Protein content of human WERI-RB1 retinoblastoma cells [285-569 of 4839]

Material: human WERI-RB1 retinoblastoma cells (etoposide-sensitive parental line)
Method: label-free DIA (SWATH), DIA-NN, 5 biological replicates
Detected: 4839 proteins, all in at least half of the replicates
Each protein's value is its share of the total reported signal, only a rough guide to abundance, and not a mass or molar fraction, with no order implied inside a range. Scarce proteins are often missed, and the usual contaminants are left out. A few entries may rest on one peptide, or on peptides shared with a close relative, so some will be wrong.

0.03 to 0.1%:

| gene name | description |
| --- | --- |
| ACADM | Medium-chain specific acyl-CoA dehydrogenase, mitochondrial |
| ACAT1 | Acetyl-CoA acetyltransferase, mitochondrial |
| ACAT2 | Acetyl-CoA acetyltransferase, cytosolic |
| ACIN1 | Apoptotic chromatin condensation inducer in the nucleus |
| ACOT7 | Cytosolic acyl coenzyme A thioester hydrolase |
| ACTN1/ACTN4 | Alpha-actinin-1 |
| ACTN4 | Alpha-actinin-4 |
| ADAR | Double-stranded RNA-specific adenosine deaminase |
| AHSA1 | Activator of 90 kDa heat shock protein ATPase homolog 1 |
| AK1 | Adenylate kinase isoenzyme 1 |
| AK2 | Adenylate kinase 2, mitochondrial |
| AKR1A1 | Aldo-keto reductase family 1 member A1 |
| APEX1 | DNA repair nuclease/redox regulator APEX1 |
| APOE | Apolipoprotein E |
| ARF1/ARF5/ARF4/… | ADP-ribosylation factor 1 |
| ARHGDIA | Rho GDP-dissociation inhibitor 1 |
| ARL3 | ADP-ribosylation factor-like protein 3 |
| ASS1 | Argininosuccinate synthase |
| ATP1A1/ATP1A3 | Sodium/potassium-transporting ATPase subunit alpha-1 |
| ATP1A2/ATP1A1/ATP4A/… | Sodium/potassium-transporting ATPase subunit alpha-2 |
| ATP5F1C | ATP synthase F(1) complex subunit gamma, mitochondrial |
| ATP5ME | ATP synthase F(0) complex subunit e, mitochondrial |
| ATP5MG | ATP synthase F(0) complex subunit g, mitochondrial |
| ATP5PO | ATP synthase peripheral stalk subunit OSCP, mitochondrial |
| BAX | Apoptosis regulator BAX |
| BCAP31 | B-cell receptor-associated protein 31 |
| BLMH | Bleomycin hydrolase |
| BSG | Basigin |
| BTF3L4 | Transcription factor BTF3 homolog 4 |
| CACYBP | Calcyclin-binding protein |
| CAND1 | Cullin-associated NEDD8-dissociated protein 1 |
| CANX | Calnexin |
| CAPRIN1 | Caprin-1 |
| CAPZA2/CAPZA1 | F-actin-capping protein subunit alpha-2 |
| CBX1/CBX3 | Chromobox protein homolog 1 |
| CBX5 | Chromobox protein homolog 5 |
| CCAR2 | Cell cycle and apoptosis regulator protein 2 |
| CCT2 | T-complex protein 1 subunit beta |
| CCT4 | T-complex protein 1 subunit delta |
| CCT5 | T-complex protein 1 subunit epsilon |
| CCT6A | T-complex protein 1 subunit zeta |
| CCT7 | T-complex protein 1 subunit eta |
| CDK1/CDK15/CDK4/… | Cyclin-dependent kinase 1 |
| CFDP1 | Craniofacial development protein 1 |
| CHCHD2P9/CHCHD2 | Putative coiled-coil-helix-coiled-coil-helix domain-containing protein CHCHD2P9, mitochondrial |
| CLIC1 | Chloride intracellular channel protein 1 |
| CLIC4 | Chloride intracellular channel protein 4 |
| CLTC/CLTCL1 | Clathrin heavy chain 1 |
| CMPK1 | UMP-CMP kinase |
| COX17 | Cytochrome c oxidase copper chaperone |
| COX6B1 | Cytochrome c oxidase subunit 6B1 |
| COX6C | Cytochrome c oxidase subunit 6C |
| CROCCP3/CROCC | Putative ciliary rootlet coiled-coil protein-like 2 protein |
| CS | Citrate synthase, mitochondrial |
| CSE1L | Exportin-2 |
| CSTB | Cystatin-B |
| CTBP2/CTBP1 | C-terminal-binding protein 2 |
| CTTN | Src substrate cortactin |
| DDT/DDTL | D-dopachrome decarboxylase |
| DDX5 | Probable ATP-dependent RNA helicase DDX5 |
| DHX9 | ATP-dependent RNA helicase A |
| DLD | Dihydrolipoyl dehydrogenase, mitochondrial |
| DNAJC8 | DnaJ homolog subfamily C member 8 |
| DPY30 | Protein dpy-30 homolog |
| DPYSL2 | Dihydropyrimidinase-related protein 2 |
| DR1 | Protein Dr1 |
| ECI1 | Enoyl-CoA delta isomerase 1, mitochondrial |
| EDF1 | Endothelial differentiation-related factor 1 |
| EEF1D | Elongation factor 1-delta |
| EIF2S2 | Eukaryotic translation initiation factor 2 subunit 2 |
| EIF4A3 | Eukaryotic initiation factor 4A-III |
| EIF4B | Eukaryotic translation initiation factor 4B |
| EIF4E | Eukaryotic translation initiation factor 4E |
| ELAVL1 | ELAV-like protein 1 |
| ELOB | Elongin-B |
| ENY2 | Transcription and mRNA export factor ENY2 |
| ERH | Enhancer of rudimentary homolog |
| ETFA | Electron transfer flavoprotein subunit alpha, mitochondrial |
| ETFB | Electron transfer flavoprotein subunit beta |
| FBL | rRNA 2'-O-methyltransferase fibrillarin |
| FDPS | Farnesyl pyrophosphate synthase |
| FKBP10 | Peptidyl-prolyl cis-trans isomerase FKBP10 |
| FKBP1A | Peptidyl-prolyl cis-trans isomerase FKBP1A |
| FSCN1 | Fascin |
| G3BP1/G3BP2 | Ras GTPase-activating protein-binding protein 1 |
| GANAB | Neutral alpha-glucosidase AB |
| GDI1 | Rab GDP dissociation inhibitor alpha |
| GLOD4 | Glyoxalase domain-containing protein 4 |
| GLUD2/GLUD1 | Glutamate dehydrogenase 2, mitochondrial |
| GMPS | GMP synthase [glutamine-hydrolyzing] |
| GNA13 | Guanine nucleotide-binding protein subunit alpha-13 |
| GSTO1 | Glutathione S-transferase omega-1 |
| GSTP1 | Glutathione S-transferase P |
| H1-0 | Histone H1.0 |
| HADH | Hydroxyacyl-coenzyme A dehydrogenase, mitochondrial |
| HAS1 | Hyaluronan synthase 1 |
| HIC2 | Hypermethylated in cancer 2 protein |
| HINT2 | Adenosine 5'-monophosphoramidase HINT2 |
| HMGN1 | Non-histone chromosomal protein HMG-14 |
| HNRNPA0 | Heterogeneous nuclear ribonucleoprotein A0 |
| HNRNPH3 | Heterogeneous nuclear ribonucleoprotein H3 |
| HNRNPUL1 | Heterogeneous nuclear ribonucleoprotein U-like protein 1 |
| HP1BP3 | Heterochromatin protein 1-binding protein 3 |
| HSD17B10 | 3-hydroxyacyl-CoA dehydrogenase type-2 |
| HSPA4 | Heat shock 70 kDa protein 4 |
| HYOU1 | Hypoxia up-regulated protein 1 |
| IDH2 | Isocitrate dehydrogenase [NADP], mitochondrial |
| IPO5 | Importin-5 |
| ISOC1 | Isochorismatase domain-containing protein 1 |
| JPT1 | Jupiter microtubule associated homolog 1 |
| KARS1 | Lysine--tRNA ligase |
| KHDRBS1 | KH domain-containing, RNA-binding, signal transduction-associated protein 1 |
| KIF5B | Kinesin-1 heavy chain |
| KPNA2 | Importin subunit alpha-1 |
| LASP1 | LIM and SH3 domain protein 1 |
| LIMA1 | LIM domain and actin-binding protein 1 |
| LONP1 | Lon protease homolog, mitochondrial |
| LRPPRC | Leucine-rich PPR motif-containing protein, mitochondrial |
| LRRC59 | Leucine-rich repeat-containing protein 59 |
| LSM3 | U6 snRNA-associated Sm-like protein LSm3 |
| LSM8 | U6 snRNA-associated Sm-like protein LSm8 |
| LUC7L2 | Putative RNA-binding protein Luc7-like 2 |
| MANF | Mesencephalic astrocyte-derived neurotrophic factor |
| MAP1B | Microtubule-associated protein 1B |
| MAP1LC3B2/MAP1LC3B/MAP1LC3A | Microtubule-associated protein 1 light chain 3 beta 2 |
| MAP4 | Microtubule-associated protein 4 |
| MAPRE1 | Microtubule-associated protein RP/EB family member 1 |
| MARCKS | Myristoylated alanine-rich C-kinase substrate |
| MARCKSL1 | MARCKS-related protein |
| MCM3 | DNA replication licensing factor MCM3 |
| MT-CO2 | Cytochrome c oxidase subunit 2 |
| MT1G/MT1M/MT1E/… | Metallothionein-1G |
| MTPN | Myotrophin |
| MYEF2 | Myelin expression factor 2 |
| MYH10 | Myosin-10 |
| MYL12A/MYL12B | Myosin regulatory light chain 12A |
| NACA | Nascent polypeptide-associated complex subunit alpha |
| NAP1L4 | Nucleosome assembly protein 1-like 4 |
| NAPA/NAPB | Alpha-soluble NSF attachment protein |
| NARS1 | Asparagine--tRNA ligase, cytoplasmic |
| NCALD/HPCAL1/HPCA | Neurocalcin-delta |
| NDUFA5 | NADH dehydrogenase [ubiquinone] 1 alpha subcomplex subunit 5 |
| NDUFAB1 | Acyl carrier protein, mitochondrial |
| NDUFV2 | NADH dehydrogenase [ubiquinone] flavoprotein 2, mitochondrial |
| NEDD8 | Ubiquitin-like protein NEDD8 |
| NEFH/INA/NEFM/… | Neurofilament heavy polypeptide |
| NENF | Neudesin |
| NUCB2 | Nucleobindin-2 |
| NUDC | Nuclear migration protein nudC |
| OTX1/OTX2 | Homeobox protein OTX1 |
| PA2G4 | Proliferation-associated protein 2G4 |
| PABPC1/PABPC1L | Polyadenylate-binding protein 1 |
| PABPN1/PABPN1L | Polyadenylate-binding protein 2 |
| PAICS | Bifunctional phosphoribosylaminoimidazole carboxylase/phosphoribosylaminoimidazole succinocarboxamide synthetase |
| PCBD1 | Pterin-4-alpha-carbinolamine dehydratase |
| PDCD5 | Programmed cell death protein 5 |
| PDIA4 | Protein disulfide-isomerase A4 |
| PDLIM1 | PDZ and LIM domain protein 1 |
| PEA15 | Astrocytic phosphoprotein PEA-15 |
| PEBP1 | Phosphatidylethanolamine-binding protein 1 |
| PGRMC2 | Membrane-associated progesterone receptor component 2 |
| PHB2 | Prohibitin-2 |
| PHGDH | D-3-phosphoglycerate dehydrogenase |
| PPM1G | Protein phosphatase 1G |
| PPP1R14A | Protein phosphatase 1 regulatory subunit 14A |
| PPP2CB/PPP2CA | Serine/threonine-protein phosphatase 2A catalytic subunit beta isoform |
| PPP2R1A | Serine/threonine-protein phosphatase 2A 65 kDa regulatory subunit A alpha isoform |
| PQBP1 | Polyglutamine-binding protein 1 |
| PRKDC | DNA-dependent protein kinase catalytic subunit |
| PRPF19 | Pre-mRNA-processing factor 19 |
| PSMA7 | Proteasome subunit alpha type-7 |
| PSMC3 | 26S proteasome regulatory subunit 6A |
| PSMC6 | 26S proteasome regulatory subunit 10B |
| PSME1 | Proteasome activator complex subunit 1 |
| PSME3 | Proteasome activator complex subunit 3 |
| PSPC1 | Paraspeckle component 1 |
| PTBP2 | Polypyrimidine tract-binding protein 2 |
| RAB11B/RAB11A | Ras-related protein Rab-11B |
| RACK1 | Small ribosomal subunit protein RACK1 |
| RBBP7 | Histone-binding protein RBBP7 |
| RBM39 | RNA-binding protein 39 |
| RBM4B/RBM4 | RNA-binding protein 4B |
| RCC2 | Protein RCC2 |
| RCN2 | Reticulocalbin-2 |
| RCVRN | Recoverin |
| RDX/MSN/EZR | Radixin |
| RHOA/RHOC | Transforming protein RhoA |
| RNPS1 | RNA-binding protein with serine-rich domain 1 |
| RPL10/RPL10L | Large ribosomal subunit protein uL16 |
| RPL10A | Large ribosomal subunit protein uL1 |
| RPL11 | Large ribosomal subunit protein uL5 |
| RPL12 | Large ribosomal subunit protein uL11 |
| RPL13 | Large ribosomal subunit protein eL13 |
| RPL14 | Large ribosomal subunit protein eL14 |
| RPL18 | Large ribosomal subunit protein eL18 |
| RPL19 | Large ribosomal subunit protein eL19 |
| RPL22 | Large ribosomal subunit protein eL22 |
| RPL23 | Large ribosomal subunit protein uL14 |
| RPL23A | Large ribosomal subunit protein uL23 |
| RPL24 | Large ribosomal subunit protein eL24 |
| RPL26/RPL26L1 | Large ribosomal subunit protein uL24 |
| RPL27A | Large ribosomal subunit protein uL15 |
| RPL30 | Large ribosomal subunit protein eL30 |
| RPL35 | Large ribosomal subunit protein uL29 |
| RPL36 | Large ribosomal subunit protein eL36 |
| RPL4 | Large ribosomal subunit protein uL4 |
| RPL6 | Large ribosomal subunit protein eL6 |
| RPL7 | Large ribosomal subunit protein uL30 |
| RPL9 | Large ribosomal subunit protein uL6 |
| RPLP0 | Large ribosomal subunit protein uL10 |
| RPLP0P6/RPLP0 | Putative ribosomal protein uL10-like |
| RPS10/RPS10P5 | Small ribosomal subunit protein eS10 |
| RPS13 | Small ribosomal subunit protein uS15 |
| RPS15A | Small ribosomal subunit protein uS8 |
| RPS16 | Small ribosomal subunit protein uS9 |
| RPS17 | Small ribosomal subunit protein eS17 |
| RPS2 | Small ribosomal subunit protein uS5 |
| RPS20 | Small ribosomal subunit protein uS10 |
| RPS26/RPS26P11 | Small ribosomal subunit protein eS26 |
| RPS27L/RPS27 | Ribosomal protein eS27-like |
| RPS4Y1/RPS4X/RPS4Y2 | Small ribosomal subunit protein eS4, Y isoform 1 |
| RPS6 | Small ribosomal subunit protein eS6 |
| RPS7 | Small ribosomal subunit protein eS7 |
| RPS9 | Small ribosomal subunit protein uS4 |
| RUVBL1 | RuvB-like 1 |
| RUVBL2 | RuvB-like 2 |
| SAFB | Scaffold attachment factor B1 |
| SAP18 | Histone deacetylase complex subunit SAP18 |
| SARS1 | Serine--tRNA ligase, cytoplasmic |
| SCARB2 | Lysosome membrane protein 2 |
| SF3A1 | Splicing factor 3A subunit 1 |
| SF3A3 | Splicing factor 3A subunit 3 |
| SGTA | Small glutamine-rich tetratricopeptide repeat-containing protein alpha |
| SLC25A3 | Solute carrier family 25 member 3 |
| SLIRP | SRA stem-loop-interacting RNA-binding protein, mitochondrial |
| SMARCB1 | SWI/SNF-related matrix-associated actin-dependent regulator of chromatin subfamily B member 1 |
| SNRPA | U1 small nuclear ribonucleoprotein A |
| SNRPA1 | U2 small nuclear ribonucleoprotein A' |
| SNRPD2 | Small nuclear ribonucleoprotein Sm D2 |
| SNRPGP15/SNRPG | Putative small nuclear ribonucleoprotein G-like protein 15 |
| SNU13 | NHP2-like protein 1 |
| SPTBN1 | Spectrin beta chain, non-erythrocytic 1 |
| SRRT | Serrate RNA effector molecule homolog |
| SRSF6 | Serine/arginine-rich splicing factor 6 |
| SSB | Lupus La protein |
| SSBP1 | Single-stranded DNA-binding protein, mitochondrial |
| SSRP1 | FACT complex subunit SSRP1 |
| STMN2 | Stathmin-2 |
| STRBP | Spermatid perinuclear RNA-binding protein |
| SUMO1/SUMO1P1 | Small ubiquitin-related modifier 1 |
| SYNCRIP | Heterogeneous nuclear ribonucleoprotein Q |
| TALDO1 | Transaldolase |
| TCEA1/TCEA2 | Transcription elongation factor A protein 1 |
| TCP1 | T-complex protein 1 subunit alpha |
| TFAM | Transcription factor A, mitochondrial |
| THRAP3 | Thyroid hormone receptor-associated protein 3 |
| TKT | Transketolase |
| TMA7 | Translation machinery-associated protein 7 |
| TOMM22 | Mitochondrial import receptor subunit TOM22 homolog |
| TOP2A | DNA topoisomerase 2-alpha |
| TOP2B/TOP2A | DNA topoisomerase 2-beta |
| TPM2 | Tropomyosin beta chain |
| TPP2 | Tripeptidyl-peptidase 2 |
| TPT1 | Translationally-controlled tumor protein |
| TRA2B | Transformer-2 protein homolog beta |
| TRAP1 | Heat shock protein 75 kDa, mitochondrial |
| TXNDC12 | Thioredoxin domain-containing protein 12 |
| TXNDC17 | Thioredoxin domain-containing protein 17 |
| TXNL1 | Thioredoxin-like protein 1 |
| UBA2 | SUMO-activating enzyme subunit 2 |
| UBAP2L | Ubiquitin-associated protein 2-like |
| UBE2D3/UBE2D2 | Ubiquitin-conjugating enzyme E2 D3 |
| UBE2I | SUMO-conjugating enzyme UBC9 |
| UBE2K | Ubiquitin-conjugating enzyme E2 K |
| UBE2T | Ubiquitin-conjugating enzyme E2 T |
| UBE2V2/UBE2V1 | Ubiquitin-conjugating enzyme E2 variant 2 |
| UBQLN2/UBQLN4/UBQLN1 | Ubiquilin-2 |
| USP14 | Ubiquitin carboxyl-terminal hydrolase 14 |
| USP5 | Ubiquitin carboxyl-terminal hydrolase 5 |
| VBP1 | Prefoldin subunit 3 |
| WDR1 | WD repeat-containing protein 1 |
| XPO1 | Exportin-1 |
| YARS1 | Tyrosine--tRNA ligase, cytoplasmic |
| YBX3/YBX1/YBX2 | Y-box-binding protein 3 |
| YWHAB | 14-3-3 protein beta/alpha |